== EXOSC2 – Exosome component 2, Sus scrofa [A0A5G2QT85] ==

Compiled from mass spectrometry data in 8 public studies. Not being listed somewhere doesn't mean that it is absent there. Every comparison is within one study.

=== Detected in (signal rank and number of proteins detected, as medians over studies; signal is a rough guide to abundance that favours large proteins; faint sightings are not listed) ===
peripheral blood mononuclear cells: #1500 of 2800 (1 study)
pancreatic ductal organoids: #3700 of 8300 (1 study)
liver: #3300 of 5600 (1 study)
endometrium: #3200 of 5100 (1 study)
longissimus dorsi muscle: #3200 of 5100 (1 study)
pancreas: #3600 of 6500 (2 studies, 3500 to 3700)
lung: #3900 of 6100 (1 study)